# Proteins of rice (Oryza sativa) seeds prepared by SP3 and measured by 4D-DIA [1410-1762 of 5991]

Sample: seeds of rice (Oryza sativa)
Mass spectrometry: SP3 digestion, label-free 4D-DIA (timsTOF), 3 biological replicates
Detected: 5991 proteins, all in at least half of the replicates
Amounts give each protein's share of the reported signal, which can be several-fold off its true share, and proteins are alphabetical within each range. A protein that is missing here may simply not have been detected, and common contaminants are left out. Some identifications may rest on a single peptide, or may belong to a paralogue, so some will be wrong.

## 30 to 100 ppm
{"Gene": "ACBP2", "Description": "Acyl-CoA-binding domain-containing protein 2"}
{"Gene": "ACBP6", "Description": "Acyl-CoA-binding domain-containing protein 6"}
{"Gene": "ACLA-3", "Description": "ATP-citrate synthase alpha chain protein 3"}
{"Gene": "ADF3", "Description": "Actin-depolymerizing factor 3"}
{"Gene": "ADF7", "Description": "Actin-depolymerizing factor 7"}
{"Gene": "ALDP", "Description": "Fructose-bisphosphate aldolase, chloroplastic"}
{"Gene": "APR1", "Description": "Probable 5'-adenylylsulfate reductase 1, chloroplastic"}
{"Gene": "APX2", "Description": "L-ascorbate peroxidase 2, cytosolic"}
{"Gene": "B1130H05.5", "Description": "Glycine-rich RNA-binding protein, putative"}
{"Gene": "B1135C02.24-1", "Description": "Peroxidase"}
{"Gene": "B1377B10.5", "Description": "DAK2 domain containing protein"}
{"Gene": "B1793G04.8-1", "Description": "Dynamin like protein 2a"}
{"Gene": "BADH1", "Description": "Betaine aldehyde dehydrogenase 1"}
{"Gene": "BGLU4", "Description": "Beta-glucosidase 4"}
{"Gene": "BGLU8", "Description": "Beta-glucosidase 8"}
{"Gene": "C4HL", "Description": "Trans-cinnamate 4-monooxygenase"}
{"Gene": "COPZ1", "Description": "Coatomer subunit zeta-1"}
{"Gene": "CPK1", "Description": "Calcium-dependent protein kinase 1"}
{"Gene": "CPK19", "Description": "Calcium-dependent protein kinase 19"}
{"Gene": "CPK23", "Description": "Calcium-dependent protein kinase 23"}
{"Gene": "CPR1", "Description": "NADPH--cytochrome P450 reductase 1"}
{"Gene": "CSLF6", "Description": "Probable mixed-linked glucan synthase 6"}
{"Gene": "D2HGDH", "Description": "Probable D-2-hydroxyglutarate dehydrogenase, mitochondrial"}
{"Gene": "dfr", "Description": "Flavanone 4-reductase"}
{"Gene": "DJA6", "Description": "Chaperone protein dnaJ A6"}
{"Gene": "ERDJ3A", "Description": "DnaJ protein ERDJ3A"}
{"Gene": "ETFA", "Description": "Electron transfer flavoprotein subunit alpha, mitochondrial"}
{"Gene": "ETFB", "Description": "Electron transfer flavoprotein subunit beta, mitochondrial"}
{"Gene": "EXLA2", "Description": "Expansin-like A2"}
{"Gene": "EXPA10", "Description": "Expansin-A10"}
{"Gene": "GEP", "Description": "Probable glutamyl endopeptidase, chloroplastic"}
{"Gene": "GLU", "Description": "Ferredoxin-dependent glutamate synthase, chloroplastic"}
{"Gene": "GLU1", "Description": "Endoglucanase 9"}
{"Gene": "GPA3", "Description": "Protein GLUTELIN PRECURSOR ACCUMULATION 3"}
{"Gene": "GSTU6", "Description": "Probable glutathione S-transferase GSTU6"}
{"Gene": "GT6", "Description": "Probable glycosyltransferase 6"}
{"Gene": "HGO", "Description": "Homogentisate 1,2-dioxygenase"}
{"Gene": "HIR1", "Description": "Hypersensitive-induced response protein 1"}
{"Gene": "HSP81-2", "Description": "Heat shock protein 81-2"}
{"Gene": "HXK5", "Description": "Hexokinase-5"}
{"Gene": "ILL5", "Description": "IAA-amino acid hydrolase ILR1-like 5"}
{"Gene": "ISA2", "Description": "Isoamylase 2, chloroplastic"}
{"Gene": "ITPK5", "Description": "Inositol-tetrakisphosphate 1-kinase 5"}
{"Gene": "LOC_Os03g01750", "Description": "Protein tyrosine phosphatase, putative, expressed"}
{"Gene": "LOC_Os11g05170", "Description": "AT3g10020/T22K18_16"}
{"Gene": "LOC_Os11g05860", "Description": "Harpin-induced protein 1 (Hin1), putative"}
{"Gene": "LOC_Os11g17610", "Description": "ATP-dependent (S)-NAD(P)H-hydrate dehydratase"}
{"Gene": "LOC_Os12g09230", "Description": "Uncharacterized protein"}
{"Gene": "LOX1.1", "Description": "Linoleate 9S-lipoxygenase 2"}
{"Gene": "LYP6", "Description": "LysM domain-containing GPI-anchored protein LYP6"}
{"Gene": "MKK1", "Description": "Mitogen-activated protein kinase kinase 1"}
{"Gene": "MPK6", "Description": "Mitogen-activated protein kinase 6"}
{"Gene": "NAC23", "Description": "NAC domain-containing protein 23"}
{"Gene": "NBP35", "Description": "Cytosolic Fe-S cluster assembly factor NBP35"}
{"Gene": "OJ1066_B03.121-1", "Description": "transaldolase"}
{"Gene": "OJ1077_E05.15-1", "Description": "Fiber protein Fb15"}
{"Gene": "OJ1081D05.4", "Description": "Transmembrane 9 superfamily member"}
{"Gene": "OJ1134_H03.20", "Description": "60S ribosomal protein L31"}
{"Gene": "OJ1163_G04.105", "Description": "Os07g0508300 protein"}
{"Gene": "OJ1191_A10.113", "Description": "GTP-binding protein(RAB11G)"}
{"Gene": "OJ1340_C08.105", "Description": "Os07g0638100 protein"}
{"Gene": "OJ1705_C03.129", "Description": "Os08g0377500 protein"}
{"Gene": "Os01g0106200", "Description": "Protein RER1"}
{"Gene": "Os01g0125900", "Description": "Os01g0125900 protein"}
{"Gene": "Os01g0127600", "Description": "Os01g0127600 protein"}
{"Gene": "Os01g0143800", "Description": "Os01g0143800 protein"}
{"Gene": "Os01g0168300", "Description": "Os01g0168300 protein"}
{"Gene": "Os01g0214200", "Description": "Os01g0214200 protein"}
{"Gene": "Os01g0225600", "Description": "Os01g0225600 protein"}
{"Gene": "Os01g0253300", "Description": "Importin subunit alpha-1a"}
{"Gene": "Os01g0265100", "Description": "ADP-ribosylation factor"}
{"Gene": "Os01g0271200", "Description": "glutamate--tRNA ligase"}
{"Gene": "Os01g0276200", "Description": "Os01g0276200 protein"}
{"Gene": "Os01g0314300", "Description": "MCT-1 protein-like"}
{"Gene": "Os01g0348600", "Description": "Os01g0348600 protein"}
{"Gene": "Os01g0360600", "Description": "Dephospho-CoA kinase"}
{"Gene": "Os01g0363900", "Description": "HASTY"}
{"Gene": "Os01g0374000", "Description": "glutathione transferase"}
{"Gene": "Os01g0377700", "Description": "NPL4-like protein"}
{"Gene": "Os01g0511300", "Description": "Os01g0511300 protein"}
{"Gene": "Os01g0587000", "Description": "Probable V-type proton ATPase subunit d"}
{"Gene": "Os01g0610500", "Description": "Protein YIP"}
{"Gene": "Os01g0681200", "Description": "Long-chain-fatty-acid--CoA ligase"}
{"Gene": "Os01g0708100", "Description": "Glycylpeptide N-tetradecanoyltransferase"}
{"Gene": "Os01g0752800", "Description": "Os01g0752800 protein"}
{"Gene": "Os01g0753100", "Description": "NOGO-interacting mitochondrial protein"}
{"Gene": "Os01g0765400", "Description": "Serpin-Z1"}
{"Gene": "Os01g0783500", "Description": "Os01g0783500 protein"}
{"Gene": "Os01g0856900", "Description": "Os01g0856900 protein"}
{"Gene": "Os01g0866500", "Description": "inorganic diphosphatase"}
{"Gene": "Os01g0898500", "Description": "Patatin"}
{"Gene": "Os01g0969000", "Description": "Os01g0969000 protein"}
{"Gene": "Os02g0105200", "Description": "Acetyltransferase component of pyruvate dehydrogenase complex"}
{"Gene": "Os02g0119400", "Description": "Os02g0119400 protein"}
{"Gene": "Os02g0127000", "Description": "ER membrane protein complex subunit 2"}
{"Gene": "Os02g0135600", "Description": "Os02g0135600 protein"}
{"Gene": "Os02g0135800", "Description": "Os02g0135800 protein"}
{"Gene": "Os02g0164000", "Description": "Os02g0164000 protein"}
{"Gene": "Os02g0176400", "Description": "Transmembrane protein 230"}
{"Gene": "Os02g0179600", "Description": "Os02g0179600 protein"}
{"Gene": "Os02g0187500", "Description": "Os02g0187500 protein"}
{"Gene": "Os02g0246300", "Description": "Os02g0246300 protein"}
{"Gene": "Os02g0297600", "Description": "Os02g0297600 protein"}
{"Gene": "Os02g0537100", "Description": "Os02g0537100 protein"}
{"Gene": "Os02g0537900", "Description": "H(+)-exporting diphosphatase"}
{"Gene": "Os02g0564000", "Description": "glutathione transferase"}
{"Gene": "Os02g0622400", "Description": "Os02g0622400 protein"}
{"Gene": "Os02g0686600", "Description": "GAMM1 protein"}
{"Gene": "Os02g0717500", "Description": "Os02g0717500 protein"}
{"Gene": "Os02g0732500", "Description": "ADP-ribosylation factor"}
{"Gene": "Os02g0773300", "Description": "Os02g0773300 protein"}
{"Gene": "Os02g0793300", "Description": "MutT/nudix protein-like"}
{"Gene": "Os02g0799000", "Description": "Probable protein phosphatase 2C 27"}
{"Gene": "Os02g0828500", "Description": "Os02g0828500 protein"}
{"Gene": "Os03g0157600", "Description": "Os03g0157600 protein"}
{"Gene": "Os03g0157700", "Description": "Os03g0157700 protein"}
{"Gene": "Os03g0192400", "Description": "NADH dehydrogenase [ubiquinone] 1 alpha subcomplex subunit 13"}
{"Gene": "Os03g0199100", "Description": "UPF0496 protein 1"}
{"Gene": "Os03g0208900", "Description": "Os03g0208900 protein"}
{"Gene": "Os03g0249400", "Description": "Os03g0249400 protein"}
{"Gene": "Os03g0268000", "Description": "Serine/threonine-protein phosphatase PP1"}
{"Gene": "Os03g0282900", "Description": "Os03g0282900 protein"}
{"Gene": "Os03g0310400", "Description": "Os03g0310400 protein"}
{"Gene": "Os03g0324800", "Description": "Os03g0324800 protein"}
{"Gene": "Os03g0336300", "Description": "Os03g0336300 protein"}
{"Gene": "Os03g0390400", "Description": "Cytochrome c oxidase subunit 6b-1"}
{"Gene": "Os03g0405000", "Description": "Reticulon-like protein"}
{"Gene": "Os03g0659300", "Description": "Os03g0659300 protein"}
{"Gene": "Os03g0666200", "Description": "Os03g0666200 protein"}
{"Gene": "Os03g0666500", "Description": "Os03g0666500 protein"}
{"Gene": "Os03g0691800", "Description": "HIPL1 protein"}
{"Gene": "Os03g0693600", "Description": "Glycosyltransferase"}
{"Gene": "Os03g0707900", "Description": "Chloroplast protein-translocon-like protein"}
{"Gene": "Os03g0744600", "Description": "Os03g0744600 protein"}
{"Gene": "Os03g0750700", "Description": "Os03g0750700 protein"}
{"Gene": "Os03g0773800", "Description": "Malate dehydrogenase"}
{"Gene": "Os03g0832600", "Description": "Galactose kinase"}
{"Gene": "Os03g0856400", "Description": "Os03g0856400 protein"}
{"Gene": "Os03g0862100", "Description": "Os03g0862100 protein"}
{"Gene": "Os04g0129500", "Description": "Os04g0129500 protein"}
{"Gene": "Os04g0165400", "Description": "OSJNBa0019G23.6 protein"}
{"Gene": "Os04g0372800", "Description": "OSJNBa0069D17.2 protein"}
{"Gene": "Os04g0390800", "Description": "Os04g0390800 protein"}
{"Gene": "Os04g0430700", "Description": "Os04g0430700 protein"}
{"Gene": "Os04g0497000", "Description": "OSJNBa0067K08.13 protein"}
{"Gene": "Os04g0497400", "Description": "6,7-dimethyl-8-ribityllumazine synthase"}
{"Gene": "Os04g0524400", "Description": "Os04g0524400 protein"}
{"Gene": "Os04g0527800", "Description": "OSJNBa0038O10.22 protein"}
{"Gene": "Os04g0550500", "Description": "OSJNBb0034G17.8 protein"}
{"Gene": "Os04g0561600", "Description": "Os04g0561600 protein"}
{"Gene": "Os04g0601400", "Description": "OSJNBa0041A02.4 protein"}
{"Gene": "Os04g0613700", "Description": "cDNA clone:J013000B13, full insert sequence"}
{"Gene": "Os04g0623800", "Description": "Aminomethyltransferase"}
{"Gene": "Os04g0629500", "Description": "Thioredoxin-like protein CXXS1"}
{"Gene": "Os04g0643100", "Description": "OSJNBa0033G05.3 protein"}
{"Gene": "Os04g0658000", "Description": "glucose-6-phosphate 1-epimerase"}
{"Gene": "Os04g0682050", "Description": "Anamorsin homolog 2"}
{"Gene": "Os04g0683800", "Description": "OSJNBa0088H09.3 protein"}
{"Gene": "Os04g0688100", "Description": "Peroxidase"}
{"Gene": "Os05g0135800", "Description": "Os05g0135800 protein"}
{"Gene": "Os05g0162200", "Description": "Os05g0162200 protein"}
{"Gene": "Os05g0171200", "Description": "Os05g0171200 protein"}
{"Gene": "Os05g0179800", "Description": "Os05g0179800 protein"}
{"Gene": "Os05g0182800", "Description": "Glutaminyl-tRNA synthetase"}
{"Gene": "Os05g0204900", "Description": "protein-serine/threonine phosphatase"}
{"Gene": "Os05g0230900", "Description": "Lactoylglutathione lyase"}
{"Gene": "Os05g0272900", "Description": "Endoplasmic reticulum transmembrane protein"}
{"Gene": "Os05g0429700", "Description": "Anthranilate phosphoribosyltransferase"}
{"Gene": "Os05g0461300", "Description": "GTP-binding protein"}
{"Gene": "Os05g0470800", "Description": "Os05g0470800 protein"}
{"Gene": "Os05g0494000", "Description": "Os05g0494000 protein"}
{"Gene": "Os05g0501300", "Description": "NAD(P)H dehydrogenase (quinone)"}
{"Gene": "Os05g0526400", "Description": "Reticulon-like protein"}
{"Gene": "Os05g0529200", "Description": "Os05g0529200 protein"}
{"Gene": "Os05g0548100", "Description": "Os05g0548100 protein"}
{"Gene": "Os05g0589000", "Description": "Os05g0589000 protein"}
{"Gene": "Os05g0592600", "Description": "Eukaryotic translation initiation factor 5B"}
{"Gene": "Os06g0112400", "Description": "Os06g0112400 protein"}
{"Gene": "Os06g0132100", "Description": "Lung seven transmembrane receptor 1"}
{"Gene": "Os06g0139800", "Description": "Acid phosphatase"}
{"Gene": "Os06g0160200", "Description": "Lanatoside 15'-O-acetylesterase"}
{"Gene": "Os06g0167100", "Description": "AP-1 complex subunit gamma"}
{"Gene": "Os06g0176900", "Description": "Os06g0176900 protein"}
{"Gene": "Os06g0215300", "Description": "Aminopeptidase C"}
{"Gene": "Os06g0220000", "Description": "Os06g0220000 protein"}
{"Gene": "Os06g0257200", "Description": "Os06g0257200 protein"}
{"Gene": "Os06g0320000", "Description": "Thioredoxin-like protein Clot"}
{"Gene": "Os06g0320100", "Description": "CDK5 activator-binding protein-like"}
{"Gene": "Os06g0472400", "Description": "Os06g0472400 protein"}
{"Gene": "Os06g0531200", "Description": "4-methyl-5(B-hydroxyethyl)-thiazol monophosphate biosynthesis enzyme"}
{"Gene": "Os06g0608700", "Description": "Fructose-bisphosphate aldolase"}
{"Gene": "Os06g0614300", "Description": "TBCC domain-containing protein 1"}
{"Gene": "Os06g0643900", "Description": "Purple acid phosphatase"}
{"Gene": "Os06g0650700", "Description": "Os06g0650700 protein"}
{"Gene": "Os06g0682900", "Description": "(2R)-phospho-3-sulfolactate synthase-like"}
{"Gene": "Os06g0687800", "Description": "Os06g0687800 protein"}
{"Gene": "Os06g0715500", "Description": "Translocon-associated protein subunit alpha"}
{"Gene": "Os06g0730600", "Description": "Prolyl endopeptidase"}
{"Gene": "Os07g0123700", "Description": "Os07g0123700 protein"}
{"Gene": "Os07g0137200", "Description": "Os07g0137200 protein"}
{"Gene": "Os07g0169600", "Description": "Iron deficiency protein Ids3"}
{"Gene": "Os07g0195400", "Description": "Phosphoacetylglucosamine mutase"}
{"Gene": "Os07g0507000", "Description": "Probable protein phosphatase 2C 62"}
{"Gene": "Os07g0549700", "Description": "Probable V-type proton ATPase subunit H"}
{"Gene": "Os07g0557100", "Description": "Equilibrative nucleoside transporter ENT8 splice variant"}
{"Gene": "Os07g0557700", "Description": "Os07g0557700 protein"}
{"Gene": "Os07g0558400", "Description": "Chlorophyll a-b binding protein, chloroplastic"}
{"Gene": "Os07g0562700", "Description": "Chlorophyll a-b binding protein, chloroplastic"}
{"Gene": "Os07g0608300", "Description": "Membrane protein"}
{"Gene": "Os08g0127600", "Description": "Os08g0127600 protein"}
{"Gene": "Os08g0156700", "Description": "Os08g0156700 protein"}
{"Gene": "Os08g0191200", "Description": "phosphoribosylamine--glycine ligase"}
{"Gene": "Os08g0230200", "Description": "Os08g0230200 protein"}
{"Gene": "Os08g0296900", "Description": "Os08g0296900 protein"}
{"Gene": "Os08g0431300", "Description": "Dihydrolipoamide acetyltransferase component of pyruvate dehydrogenase complex"}
{"Gene": "Os08g0484500", "Description": "Phospho-2-dehydro-3-deoxyheptonate aldolase"}
{"Gene": "Os08g0532900", "Description": "Coated vesicle membrane protein-like"}
{"Gene": "Os09g0109500", "Description": "Os09g0109500 protein"}
{"Gene": "Os09g0109600", "Description": "Os09g0109600 protein"}
{"Gene": "Os09g0280300", "Description": "Os09g0280300 protein"}
{"Gene": "Os09g0297100", "Description": "Os09g0297100 protein"}
{"Gene": "Os09g0373000", "Description": "Mitochondrial pyruvate carrier"}
{"Gene": "Os09g0375000", "Description": "phosphopyruvate hydratase"}
{"Gene": "Os09g0433900", "Description": "alanine transaminase"}
{"Gene": "Os09g0453800", "Description": "Os09g0453800 protein"}
{"Gene": "Os09g0454600", "Description": "Os09g0454600 protein"}
{"Gene": "Os09g0497700", "Description": "Os09g0497700 protein"}
{"Gene": "Os09g0505700", "Description": "Ribulose-phosphate 3-epimerase, cytoplasmic isoform"}
{"Gene": "Os09g0539800", "Description": "Os09g0539800 protein"}
{"Gene": "Os09g0548300", "Description": "Protein DETOXIFICATION"}
{"Gene": "Os10g0160000", "Description": "Ubiquitin carboxyl-terminal hydrolase"}
{"Gene": "Os10g0321700", "Description": "Os10g0321700 protein"}
{"Gene": "Os10g0437500", "Description": "Os10g0437500 protein"}
{"Gene": "Os10g0498200", "Description": "Epoxide hydrolase"}
{"Gene": "Os10g0539900", "Description": "Os10g0539900 protein"}
{"Gene": "Os11g0181100", "Description": "Transmembrane 9 superfamily member"}
{"Gene": "Os11g0186200", "Description": "Aldehyde dehydrogenase"}
{"Gene": "Os11g0525200", "Description": "Os11g0525200 protein"}
{"Gene": "Os11g0586900", "Description": "Os11g0586900 protein"}
{"Gene": "Os12g0430000", "Description": "Os12g0430000 protein"}
{"Gene": "Os12g0507200", "Description": "Eukaryotic translation initiation factor 5A"}
{"Gene": "Os12g0514000", "Description": "Os12g0514000 protein"}
{"Gene": "Os12g0555500", "Description": "Os12g0555500 protein"}
{"Gene": "OSJNAa0034B05.11", "Description": "SKP1 component POZ domain-containing protein"}
{"Gene": "OSJNBa0014G15.29", "Description": "Threonine dehydratase"}
{"Gene": "OSJNBa0032G11.13", "Description": "Os03g0844100 protein"}
{"Gene": "OSJNBa0077B15.131", "Description": "t-SNARE coiled-coil homology domain-containing protein"}
{"Gene": "OSJNBa0085K21.31", "Description": "Thiosulfate transferase"}
{"Gene": "OSJNBa0090K04.21", "Description": "Receptor-like protein kinase 1-like"}
{"Gene": "OSJNBb0021O11.27", "Description": "Uncharacterized protein"}
{"Gene": "OSJNBb0022I16.5", "Description": "alanine--tRNA ligase"}
{"Gene": "OSJNBb0027B08.3", "Description": "Coat protein complex II (COPII) component"}
{"Gene": "OSJNBb0089A17.11", "Description": "Hexose carrier protein"}
{"Gene": "OsJ_00497", "Description": "Uncharacterized protein"}
{"Gene": "OsJ_03416", "Description": "Malic enzyme"}
{"Gene": "OsJ_04503", "Description": "ABC transporter B family member 26, chloroplastic"}
{"Gene": "OsJ_04606", "Description": "Uncharacterized protein"}
{"Gene": "OsJ_05052", "Description": "Diphosphomevalonate decarboxylase"}
{"Gene": "OsJ_06971", "Description": "SAM domain-containing protein"}
{"Gene": "OsJ_07449", "Description": "Eukaryotic translation initiation factor 2A"}
{"Gene": "OsJ_07839", "Description": "UDP-glucose:glycoprotein glucosyltransferase"}
{"Gene": "OsJ_08363", "Description": "Anion-transporting ATPase-like domain-containing protein"}
{"Gene": "OsJ_08962", "Description": "Fe2OG dioxygenase domain-containing protein"}
{"Gene": "OsJ_08966", "Description": "SMP-LTD domain-containing protein"}
{"Gene": "OsJ_09824", "Description": "Calcium-transporting ATPase"}
{"Gene": "OsJ_10647", "Description": "non-reducing end alpha-L-arabinofuranosidase"}
{"Gene": "OsJ_11205", "Description": "Ubiquinone biosynthesis protein"}
{"Gene": "OsJ_11796", "Description": "Uncharacterized protein"}
{"Gene": "OsJ_12333", "Description": "GTP-binding protein"}
{"Gene": "OsJ_13305", "Description": "Uncharacterized protein"}
{"Gene": "OsJ_14311", "Description": "Importin N-terminal domain-containing protein"}
{"Gene": "OsJ_14660", "Description": "OSJNBb0012E08.3 protein"}
{"Gene": "OsJ_14672", "Description": "NAD(P)-binding domain-containing protein"}
{"Gene": "OsJ_15126", "Description": "Phosphofructokinase domain-containing protein"}
{"Gene": "OsJ_15295", "Description": "RBR-type E3 ubiquitin transferase"}
{"Gene": "OsJ_15419", "Description": "C2 domain-containing protein"}
{"Gene": "OsJ_16084", "Description": "Uncharacterized protein"}
{"Gene": "OsJ_16398", "Description": "OSJNBa0070O11.2 protein"}
{"Gene": "OsJ_17229", "Description": "MPN domain-containing protein"}
{"Gene": "OsJ_17289", "Description": "Phospholipase D"}
{"Gene": "OsJ_18020", "Description": "UBA domain-containing protein"}
{"Gene": "OsJ_19146", "Description": "NADH dehydrogenase [ubiquinone] flavoprotein 2, mitochondrial"}
{"Gene": "OsJ_19328", "Description": "Starch synthase, chloroplastic/amyloplastic"}
{"Gene": "OsJ_19827", "Description": "Acetyltransferase component of pyruvate dehydrogenase complex"}
{"Gene": "OsJ_20552", "Description": "Uncharacterized protein"}
{"Gene": "OsJ_21157", "Description": "Selenoprotein O"}
{"Gene": "OsJ_21738", "Description": "Transmembrane 9 superfamily member"}
{"Gene": "OsJ_22196", "Description": "Senescence-associated protein 5"}
{"Gene": "OsJ_23088", "Description": "Photosystem II 10 kDa polypeptide, chloroplastic"}
{"Gene": "OsJ_24889", "Description": "Glycoside hydrolase 123 catalytic domain-containing protein"}
{"Gene": "OsJ_25852", "Description": "Succinate dehydrogenase [ubiquinone] iron-sulfur subunit, mitochondrial"}
{"Gene": "OsJ_26137", "Description": "Transmembrane 9 superfamily member"}
{"Gene": "OsJ_26867", "Description": "Anaphase-promoting complex subunit 4-like WD40 domain-containing protein"}
{"Gene": "OsJ_28104", "Description": "ubiquitinyl hydrolase 1"}
{"Gene": "OsJ_28185", "Description": "Uncharacterized protein"}
{"Gene": "OsJ_28603", "Description": "Uncharacterized protein"}
{"Gene": "OsJ_30439", "Description": "Glycosyltransferase 2-like domain-containing protein"}
{"Gene": "OsJ_30905", "Description": "V-type proton ATPase subunit a"}
{"Gene": "OsJ_31136", "Description": "Glycosyl hydrolase family 95 N-terminal domain-containing protein"}
{"Gene": "OsJ_31710", "Description": "UBC core domain-containing protein"}
{"Gene": "OsJ_32559", "Description": "Carnitine/acylcarnitine translocase"}
{"Gene": "OsJ_32568", "Description": "J domain-containing protein"}
{"Gene": "OsJ_33112", "Description": "4-coumarate--CoA ligase"}
{"Gene": "OsJ_33838", "Description": "FHA domain-containing protein"}
{"Gene": "OsJ_34455", "Description": "Plant antimicrobial peptide domain-containing protein"}
{"Gene": "OsJ_36674", "Description": "Nucleobase-ascorbate transporter 3"}
{"Gene": "P0426D06.18", "Description": "Protein translocase subunit SecA"}
{"Gene": "P0443G08.126", "Description": "tyrosine--tRNA ligase"}
{"Gene": "P0451H06.101", "Description": "Polyadenylate-binding protein"}
{"Gene": "P0458E05.23-1", "Description": "5-oxoprolinase"}
{"Gene": "P0503D09.102", "Description": "NADH dehydrogenase [ubiquinone] flavoprotein 1, mitochondrial"}
{"Gene": "P0506F02.114", "Description": "GTP-binding protein DRG"}
{"Gene": "P0524G08.123", "Description": "Trafficking protein particle complex subunit"}
{"Gene": "P0534H07.29-2", "Description": "ribose-5-phosphate isomerase"}
{"Gene": "P0585H11.104", "Description": "Dirigent protein"}
{"Gene": "P0594D10.112", "Description": "AP-4 complex subunit mu-1"}
{"Gene": "P0617A09.7-2", "Description": "Mitochondrial aldehyde dehydrogenase ALDH2a"}
{"Gene": "P0644A02.13", "Description": "ABA-responsive protein"}
{"Gene": "P0681F05.133", "Description": "1-acyl-sn-glycerol-3-phosphate acyltransferase"}
{"Gene": "P0690B02.26-1", "Description": "Os01g0721900 protein"}
{"Gene": "P0699H05.27-1", "Description": "Os01g0796400 protein"}
{"Gene": "P58A", "Description": "DnaJ protein P58IPK homolog A"}
{"Gene": "PDIL1-5", "Description": "Protein disulfide isomerase-like 1-5"}
{"Gene": "PDX11", "Description": "Probable pyridoxal 5'-phosphate synthase subunit PDX1.1"}
{"Gene": "PP2A1", "Description": "Serine/threonine-protein phosphatase PP2A-1 catalytic subunit"}
{"Gene": "PP2A3", "Description": "Serine/threonine-protein phosphatase PP2A-3 catalytic subunit"}
{"Gene": "PRMT5", "Description": "Protein arginine N-methyltransferase 5"}
{"Gene": "RAB5A", "Description": "Ras-related protein Rab5A"}
{"Gene": "RAN3", "Description": "GTP-binding nuclear protein Ran-3"}
{"Gene": "RGP1", "Description": "Ras-related protein RGP1"}
{"Gene": "RPL5B", "Description": "Large ribosomal subunit protein uL18y"}
{"Gene": "RSZ21A", "Description": "Serine/arginine-rich splicing factor RSZ21A"}
{"Gene": "S1FA2", "Description": "DNA-binding protein S1FA2"}
{"Gene": "SAM1", "Description": "S-adenosylmethionine synthase 1"}
{"Gene": "SAPK7", "Description": "Serine/threonine-protein kinase SAPK7"}
{"Gene": "SCAMP6", "Description": "Secretory carrier-associated membrane protein 6"}
{"Gene": "SDH4", "Description": "Succinate dehydrogenase subunit 4, mitochondrial"}
{"Gene": "SDH5", "Description": "Succinate dehydrogenase subunit 5, mitochondrial"}
{"Gene": "SIP1-1", "Description": "Aquaporin SIP1-1"}
{"Gene": "SPL", "Description": "Sphingosine-1-phosphate lyase"}
{"Gene": "SPP2", "Description": "Sucrose-phosphatase 2"}
{"Gene": "SPPL2", "Description": "Signal peptide peptidase-like 2"}
{"Gene": "SPS5", "Description": "Probable sucrose-phosphate synthase 5"}
{"Gene": "SRP19", "Description": "Signal recognition particle 19 kDa protein"}
{"Gene": "TIM13", "Description": "Mitochondrial import inner membrane translocase subunit Tim13"}
{"Gene": "TRN1", "Description": "Transportin-1"}
{"Gene": "UGLYAH", "Description": "Probable (S)-ureidoglycine aminohydrolase"}
{"Gene": "UMPS2", "Description": "Uridine 5'-monophosphate synthase"}
{"Gene": "URH2", "Description": "Probable uridine nucleosidase 2"}
{"Gene": "VATP-P1", "Description": "V-type proton ATPase 16 kDa proteolipid subunit"}
{"Gene": "VLN2", "Description": "Villin-2"}
{"Gene": "XAX1", "Description": "Beta-1,2-xylosyltransferease XAX1"}
{"Gene": "XDH", "Description": "Xanthine dehydrogenase"}